Metabolite changes in Plasmodium falciparum-infected red blood cells treated with atovaquone

Atovaquone inhibits the cytochrome bc1 complex of the parasite's mitochondrial electron transport chain. In blood-stage Plasmodium, a key role of this chain is to regenerate ubiquinone for dihydroorotate dehydrogenase, an essential enzyme in the parasite's own pyrimidine synthesis. Trophozoite-infected red blood cells were exposed to atovaquone at ten times its IC50 or to DMSO for 2.5 hours.

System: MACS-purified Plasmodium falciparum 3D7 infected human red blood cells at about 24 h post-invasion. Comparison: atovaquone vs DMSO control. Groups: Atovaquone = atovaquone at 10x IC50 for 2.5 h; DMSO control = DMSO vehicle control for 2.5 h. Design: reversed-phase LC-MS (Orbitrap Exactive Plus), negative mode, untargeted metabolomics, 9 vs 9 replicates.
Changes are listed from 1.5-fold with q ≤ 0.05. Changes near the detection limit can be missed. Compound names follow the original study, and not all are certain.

Of 59 compounds compared, 2 were higher and 3 lower in “Atovaquone” than in “DMSO control”.

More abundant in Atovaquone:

| Metabolite | Factor | Replicates agreeing | q |
| --- | --- | --- | --- |
| Dihydroorotic acid | 8.1x | 9/9 | 3e-09 |
| N-Carbamoylaspartic acid | 4.5x | 9/9 | 1e-13 |

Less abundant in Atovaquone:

| Name | Factor | Replicates agreeing | q |
| --- | --- | --- | --- |
| XMP | 2x | 9/9 | 2e-05 |
| dTTP | 1.7x | 9/9 | 6e-06 |
| Aspartic acid | 1.5x | 9/9 | 1e-08 |

Dihydroorotic acid rises 8.1-fold and N-carbamoylaspartic acid 4.5-fold, the two intermediates just upstream of dihydroorotate dehydrogenase. dTTP, a downstream pyrimidine product, falls 1.7-fold. The nine replicates per group are technical repeats, apparently three sets of three, rather than nine independent cultures.